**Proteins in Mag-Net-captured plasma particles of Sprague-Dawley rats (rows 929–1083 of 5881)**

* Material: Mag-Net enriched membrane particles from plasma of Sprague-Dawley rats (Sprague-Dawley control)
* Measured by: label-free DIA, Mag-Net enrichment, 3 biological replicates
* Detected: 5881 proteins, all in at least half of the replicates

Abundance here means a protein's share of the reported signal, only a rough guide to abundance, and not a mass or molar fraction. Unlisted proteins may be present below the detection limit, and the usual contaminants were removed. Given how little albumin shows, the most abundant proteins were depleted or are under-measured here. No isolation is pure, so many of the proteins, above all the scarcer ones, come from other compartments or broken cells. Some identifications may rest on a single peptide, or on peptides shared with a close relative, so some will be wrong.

| Rank | Gene | Accession | Description | Amount (ppm) | Annotated in |
| --- | --- | --- | --- | --- | --- |
| 929 | Neo1 | P97603 | Neogenin | 74 | cell membrane |
| 930 | Dcaf6 | A0A8I5ZQH9 | DDB1 and CUL4 associated factor 6 | 74 |  |
| 931 | Ripor3 | D3ZX40 | RIPOR family member 3 | 74 |  |
| 932 | Ppp2cb | P62716 | Serine/threonine-protein phosphatase 2A catalytic subunit beta isoform | 74 | cytoplasm and nucleus |
| 933 | Svep1 | P0C6B8 | Sushi, von Willebrand factor type A, EGF and pentraxin domain-containing protein 1 | 74 | secreted and nucleus |
| 934 | Cul1 | A0A8I5Y0H0 | Cullin 1 | 73 |  |
| 935 | Arih2 | D3ZJB8 | RBR-type E3 ubiquitin transferase | 73 |  |
| 936 | Nrbp1 | A0A8I6GAD6 | Nuclear receptor binding protein 1 | 73 |  |
| 937 | Fbxo6 | Q923V4 | F-box only protein 6 | 73 | cytoplasm |
| 938 | Cd300le | F1M9Z5 | Cd300 molecule-like family member E | 73 |  |
| 939 | Sec22b | Q4KM74 | Vesicle-trafficking protein SEC22b | 73 | endoplasmic reticulum and Golgi |
| 940 | Acsl5 | O88813 | Long-chain-fatty-acid--CoA ligase 5 | 73 | mitochondrion and endoplasmic reticulum |
| 941 | Aspn | M0R5F1 | Asporin | 73 |  |
| 942 | Oxct1 | B2GV06 | Succinyl-CoA:3-ketoacid coenzyme A transferase 1, mitochondrial | 73 | mitochondrion |
| 943 | ENSRNOG00000065406 | A0A8I6GL55 | Ig-like domain-containing protein | 73 |  |
| 944 | Myh11 | Q63862 | Myosin-11 | 73 | melanosome and cytoplasm |
| 945 | Pgrmc1 | P70580 | Membrane-associated progesterone receptor component 1 | 73 | microsome membrane and smooth endoplasmic reticulum membrane |
| 946 | Gps1 | P97834 | COP9 signalosome complex subunit 1 | 73 | cytoplasm and nucleus |
| 947 | Tmem205 | D3ZJZ0 | Transmembrane protein 205 | 72 |  |
| 948 | Gp6 | M0R8A3 | Glycoprotein 6 (platelet) | 72 |  |
| 949 | Psmc6 | A0A8I5ZU65 | Proteasome 26S subunit, ATPase 6 | 72 |  |
| 950 | Hsd17b10 | O70351 | 3-hydroxyacyl-CoA dehydrogenase type-2 | 72 | mitochondrion |
| 951 | Tns3 | A0A8I6A502 | Tensin 3 | 72 |  |
| 952 | Galnt2 | A0A8I6AU26 | Polypeptide N-acetylgalactosaminyltransferase | 72 |  |
| 953 | Scamp2 | A0A8I6GL39 | Secretory carrier-associated membrane protein | 72 |  |
| 954 | Pdhb | P49432 | Pyruvate dehydrogenase E1 component subunit beta, mitochondrial | 71 | mitochondrion |
| 955 | Mrm2 | D3ZGI8 | Mitochondrial rRNA methyltransferase 2 | 71 |  |
| 956 | Gstp1 | P04906 | Glutathione S-transferase P | 71 | cytoplasm and mitochondrion |
| 957 | Ppp3ca | P63329 | Protein phosphatase 3 catalytic subunit alpha | 71 | cytoplasm and cell membrane |
| 958 | Nme1 | Q05982 | Nucleoside diphosphate kinase A | 70 | cytoplasm and nucleus |
| 959 | Tkt | P50137 | Transketolase | 70 |  |
| 960 | Mpl | A0A1W2Q6N1 | MPL proto-oncogene, thrombopoietin receptor | 70 |  |
| 961 | Mtmr7 | A0A8I6AEZ2 | phosphatidylinositol-3-phosphatase | 70 |  |
| 962 | Arap1 | A0A8I6AQA1 | ArfGAP with RhoGAP domain, ankyrin repeat and PH domain 1 | 70 |  |
| 963 | Dock8 | A0A8I6A829 | Dedicator of cytokinesis 8 | 70 |  |
| 964 | Rab5c | B0BNK1 | RAB5C, member RAS oncogene family | 70 |  |
| 965 | LOC100362738 | M0RD14 | Pyruvate kinase | 70 |  |
| 966 | Nras | Q04970 | GTPase NRas | 69 | cell membrane and Golgi |
| 967 | Fryl | A0A8I5ZTH4 | FRY like transcription coactivator | 69 |  |
| 968 | Dlst | Q01205 | Dihydrolipoyllysine-residue succinyltransferase component of 2-oxoglutarate dehydrogenase complex, mitochondrial | 69 | mitochondrion and nucleus |
| 969 | Spcs2 | D3ZD11 | Signal peptidase complex subunit 2 | 69 |  |
| 970 | Auh | F1LU71 | Methylglutaconyl-CoA hydratase, mitochondrial | 69 | mitochondrion |
| 971 | Adcy6 | Q03343 | Adenylate cyclase type 6 | 69 | cell membrane and cell projection |
| 972 | Syk | Q64725 | Tyrosine-protein kinase SYK | 69 | cell membrane and cytoplasm |
| 973 | Nucb1 | Q63083 | Nucleobindin-1 | 69 | Golgi and cytoplasm |
| 974 | Cops8 | Q6P4Z9 | COP9 signalosome complex subunit 8 | 69 | cytoplasm and nucleus |
| 975 | Grn | P23785 | Progranulin | 68 | secreted and lysosome |
| 976 | Mmp19 | C0M4B0 | Matrix metallopeptidase 19 | 68 |  |
| 977 | Psme1 | Q63797 | Proteasome activator complex subunit 1 | 68 |  |
| 978 | Letm1 | Q5XIN6 | Mitochondrial proton/calcium exchanger protein | 68 | mitochondrion |
| 979 | Vav1 | P54100 | Proto-oncogene vav | 68 |  |
| 980 | Eif4a2 | Q5RKI1 | Eukaryotic initiation factor 4A-II | 68 |  |
| 981 | ENSRNOG00000068649 | D3ZHM9 | Ig-like domain-containing protein | 68 |  |
| 982 | Cops3 | Q68FW9 | COP9 signalosome complex subunit 3 | 68 | cytoplasm and nucleus |
| 983 | Sec11a | P42667 | Signal peptidase complex catalytic subunit SEC11A | 68 | endoplasmic reticulum |
| 984 | Gng11 | P61954 | Guanine nucleotide-binding protein G(I)/G(S)/G(O) subunit gamma-11 | 68 | cell membrane |
| 985 | Cdipt | P70500 | CDP-diacylglycerol--inositol 3-phosphatidyltransferase | 68 | endoplasmic reticulum and cell membrane |
| 986 | Ap2b1 | P62944 | AP-2 complex subunit beta | 68 | cell membrane and membrane |
| 987 | Strip1 | G3V8E2 | Striatin interacting protein 1 | 67 |  |
| 988 | Sdf2l1 | D4A9Y0 | Stromal cell-derived factor 2-like 1 | 67 |  |
| 989 | Psmd4 | O88321 | 26S proteasome non-ATPase regulatory subunit 4 | 67 |  |
| 990 | Ubr4 | Q2TL32 | E3 ubiquitin-protein ligase UBR4 | 67 | cytoplasm and cytoskeleton |
| 991 | Pura | P86252 | Transcriptional activator protein Pur-alpha | 67 | nucleus |
| 992 | Cad | A0A8I5ZMM2 | CAD protein | 67 |  |
| 993 | Gcsam | D3ZLK1 | Germinal center-associated, signaling and motility | 67 |  |
| 994 | Stk26 | A0A8I6GBQ0 | Protein kinase domain-containing protein | 67 |  |
| 995 | Col12a1 | P70560 | Collagen alpha-1(XII) chain | 67 | secreted and extracellular space |
| 996 | Atp5mg | Q6PDU7 | ATP synthase F(0) complex subunit g, mitochondrial | 67 | mitochondrion |
| 997 | Cfd | P32038 | Complement factor D | 67 | secreted |
| 998 | Syap1 | F7F350 | Synapse associated protein 1 | 67 |  |
| 999 | Ube2z | Q3B7D1 | Ubiquitin-conjugating enzyme E2 Z | 66 | cytoplasm and nucleus |
| 1000 | Apoc3 | P06759 | Apolipoprotein C-III | 66 | secreted |
| 1001 | Rab3gap1 | P69735 | Rab3 GTPase-activating protein catalytic subunit | 66 | cytoplasm and endoplasmic reticulum |
| 1002 | Rabgap1 | A0A8I5Y656 | RAB GTPase activating protein 1 | 66 |  |
| 1003 | Vkorc1l1 | Q6TEK3 | Vitamin K epoxide reductase complex subunit 1-like protein 1 | 66 | endoplasmic reticulum |
| 1004 | P2ry1 | P49651 | P2Y purinoceptor 1 | 66 | cell membrane |
| 1005 | ENSRNOG00000069405 | A0A8I6GDH0 | Ig-like domain-containing protein | 66 |  |
| 1006 | Dis3l2 | A0A0G2K6W6 | DIS3-like exonuclease 2 | 66 |  |
| 1007 | Inpp5f | D3ZKG7 | Inositol polyphosphate-5-phosphatase F | 66 |  |
| 1008 | Xdh | P22985 | Xanthine dehydrogenase/oxidase | 65 | peroxisome and cytoplasm |
| 1009 | Grb2 | P62994 | Growth factor receptor-bound protein 2 | 65 | nucleus and cytoplasm |
| 1010 | Acan | P07897 | Aggrecan core protein | 65 | secreted and extracellular space |
| 1011 | Vps13a | A0A8I6A4A2 | Vacuolar protein sorting 13 homolog A | 65 |  |
| 1012 | Fut8 | Q6EV76 | Alpha-(1,6)-fucosyltransferase | 65 | Golgi |
| 1013 | Idh3a | Q99NA5 | Isocitrate dehydrogenase [NAD] subunit alpha, mitochondrial | 65 | mitochondrion |
| 1014 | Cd38 | Q64244 | ADP-ribosyl cyclase/cyclic ADP-ribose hydrolase 1 | 65 | cell membrane |
| 1015 | Tacc1 | A0A0G2K9K2 | Transforming, acidic coiled-coil containing protein 1 | 65 |  |
| 1016 | Txnl1 | Q920J4 | Thioredoxin-like protein 1 | 65 | cytoplasm and nucleus |
| 1017 | Eif2s2 | Q6P685 | Eukaryotic translation initiation factor 2 subunit beta | 65 |  |
| 1018 | Ppp1r12c | A0A0G2K4R1 | Protein phosphatase 1 regulatory subunit | 65 |  |
| 1019 | Sh3bgrl2 | A0A0G2K8I0 | SH3 domain-binding glutamic acid-rich-like protein | 65 |  |
| 1020 | Tomm70 | Q75Q39 | Mitochondrial import receptor subunit TOM70 | 65 | mitochondrion |
| 1021 | AABR07044383.1 | D3ZKI0 | Ig-like domain-containing protein | 65 |  |
| 1022 | Lipc | P07867 | Hepatic triacylglycerol lipase | 65 | secreted |
| 1023 | Arpc1a | Q99PD4 | Actin-related protein 2/3 complex subunit 1A | 65 | cytoplasm and cytoskeleton |
| 1024 | Vamp3 | P63025 | Vesicle-associated membrane protein 3 | 64 | early endosome membrane and recycling endosome membrane |
| 1025 | ENSRNOG00000063672 | A0A8I5ZLW9 | Ig-like domain-containing protein | 64 |  |
| 1026 | Sil1 | Q6P6S4 | Nucleotide exchange factor SIL1 | 64 | endoplasmic reticulum |
| 1027 | Pck2 | A0A8I6AH39 | phosphoenolpyruvate carboxykinase (GTP) | 64 |  |
| 1028 | Pcsk5 | P41413 | Proprotein convertase subtilisin/kexin type 5 | 64 | secreted and endomembrane system |
| 1029 | Hnrnpk | P61980 | Heterogeneous nuclear ribonucleoprotein K | 64 | cytoplasm and nucleus |
| 1030 | Dad1 | P61805 | Dolichyl-diphosphooligosaccharide--protein glycosyltransferase subunit DAD1 | 64 | endoplasmic reticulum |
| 1031 | Csf1 | Q8JZQ0 | Macrophage colony-stimulating factor 1 | 64 | cell membrane and secreted |
| 1032 | Pdlim5 | Q62920 | PDZ and LIM domain protein 5 | 64 | postsynaptic density and presynapse |
| 1033 | Spcs3 | D3ZF12 | Signal peptidase complex subunit 3 | 63 |  |
| 1034 | Gatm | P50442 | Glycine amidinotransferase, mitochondrial | 63 | mitochondrion |
| 1035 | Chmp4b | A0A8I5ZP83 | Charged multivesicular body protein 4B | 63 |  |
| 1036 | Tmem33 | Q9Z142 | Transmembrane protein 33 | 63 | endoplasmic reticulum and melanosome |
| 1037 | Btk | A0A0G2K6M9 | Tyrosine-protein kinase | 63 |  |
| 1038 | Ipo9 | D4A857 | Importin 9 | 63 |  |
| 1039 | Dync1li1 | Q9QXU8 | Cytoplasmic dynein 1 light intermediate chain 1 | 63 | cytoplasm and chromosome |
| 1040 | Tap1 | P36370 | Antigen peptide transporter 1 | 63 | endoplasmic reticulum |
| 1041 | Cdc42bpb | Q7TT49 | Serine/threonine-protein kinase MRCK beta | 63 | cytoplasm and cell membrane |
| 1042 | Asap1 | Q1AAU6 | Arf-GAP with SH3 domain, ANK repeat and PH domain-containing protein 1 | 63 | cytoplasm and membrane |
| 1043 | Atp5if1 | Q03344 | ATPase inhibitor, mitochondrial | 63 | mitochondrion |
| 1044 | Cisd2 | D4AAE9 | CDGSH iron-sulfur domain-containing protein 2 | 63 |  |
| 1045 | Fat1 | A0A0G2K5L1 | FAT atypical cadherin 1 | 63 |  |
| 1046 | Aifm1 | Q9JM53 | Apoptosis-inducing factor 1, mitochondrial | 62 | mitochondrion and cytoplasm |
| 1047 | Ptpn1 | P20417 | Tyrosine-protein phosphatase non-receptor type 1 | 62 | endoplasmic reticulum |
| 1048 | Samm50 | Q6AXV4 | Sorting and assembly machinery component 50 homolog | 62 | mitochondrion and cytoplasm |
| 1049 | Ipo7 | D4AE96 | Importin 7 | 62 |  |
| 1050 | Tbcb | Q1RP74 | Tubulin folding cofactor B | 62 |  |
| 1051 | F2rl3 | Q920E0 | Proteinase-activated receptor 4 | 62 | cell membrane |
| 1052 | Ndufb6 | D3ZZ21 | NADH dehydrogenase [ubiquinone] 1 beta subcomplex subunit 6 | 62 |  |
| 1053 | Gstm1 | P04905 | Glutathione S-transferase Mu 1 | 62 | cytoplasm |
| 1054 | Plcb3 | Q99JE6 | 1-phosphatidylinositol 4,5-bisphosphate phosphodiesterase beta-3 | 62 | cytoplasm and membrane |
| 1055 | Tnpo2 | D3ZER6 | Transportin 2 | 62 |  |
| 1056 | Tm9sf2 | Q66HG5 | Transmembrane 9 superfamily member 2 | 62 | endosome membrane and Golgi |
| 1057 | Eif3f | D4AC36 | Eukaryotic translation initiation factor 3 subunit F | 62 |  |
| 1058 | AABR07065814.2 | F1LZ11 | Ig-like domain-containing protein | 62 |  |
| 1059 | Slc9a1 | P26431 | Sodium/hydrogen exchanger 1 | 62 | cell membrane and basolateral cell membrane |
| 1060 | Sntb1 | D3ZWC6 | Syntrophin, beta 1 | 62 |  |
| 1061 | Ly6g6c | A0A8I6AS77 | Lymphocyte antigen 6 family member G6C | 62 |  |
| 1062 | Ptprz1 | Q62656 | Receptor-type tyrosine-protein phosphatase zeta | 62 | cell membrane and secreted |
| 1063 | Plekhf1 | Q68FU1 | Pleckstrin homology domain-containing family F member 1 | 62 | nucleus and cytoplasm |
| 1064 | Lrch4 | E9PSW6 | Leucine rich repeats and calponin homology domain containing 4 | 61 |  |
| 1065 | Acta1 | P68136 | Actin, alpha skeletal muscle | 61 | cytoplasm and cytoskeleton |
| 1066 | Etfa | P13803 | Electron transfer flavoprotein subunit alpha, mitochondrial | 61 | mitochondrion |
| 1067 | Ppp1r12a | Q10728 | Protein phosphatase 1 regulatory subunit 12A | 61 | cytoplasm and cytoskeleton |
| 1068 | Nrp2 | O35276 | Neuropilin-2 | 61 | membrane |
| 1069 | Kcnj5 | P48548 | G protein-activated inward rectifier potassium channel 4 | 61 | membrane |
| 1070 | Pdha1l1 | D4A5G8 | Pyruvate dehydrogenase E1 component subunit alpha | 61 |  |
| 1071 | Cyb5r3 | P20070 | NADH-cytochrome b5 reductase 3 | 61 | endoplasmic reticulum and mitochondrion |
| 1072 | ENSRNOG00000066971 | A0A8I6AH36 | Ig-like domain-containing protein | 61 |  |
| 1073 | Inpp5a | D3ZZX1 | Inositol polyphosphate-5-phosphatase A | 61 | cell membrane and cell projection |
| 1074 | Eprs1 | A0A8I6GJ92 | Glutamyl-prolyl-tRNA synthetase | 61 |  |
| 1075 | Arl1 | P61212 | ADP-ribosylation factor-like protein 1 | 60 | Golgi and membrane |
| 1076 | Eml4 | A0A0G2K2Z0 | EMAP like 4 | 60 |  |
| 1077 | ENSRNOG00000068268 | M0R628 | Ig-like domain-containing protein | 60 |  |
| 1078 | Rab35 | Q5U316 | Ras-related protein Rab-35 | 60 | cell membrane and membrane |
| 1079 | Glrx3 | Q9JLZ1 | Glutaredoxin-3 | 60 | cytoplasm and cytosol |
| 1080 | ENSRNOG00000071091 | A0A8I6GLJ8 | Ig-like domain-containing protein | 60 |  |
| 1081 | Ldlr | P35952 | Low-density lipoprotein receptor | 60 | cell membrane and membrane |
| 1082 | Mtss1 | A0A8I6AWT9 | MTSS I-BAR domain containing 1 | 60 |  |
| 1083 | Pxdn | A0A0G2JWB6 | Peroxidasin | 60 |  |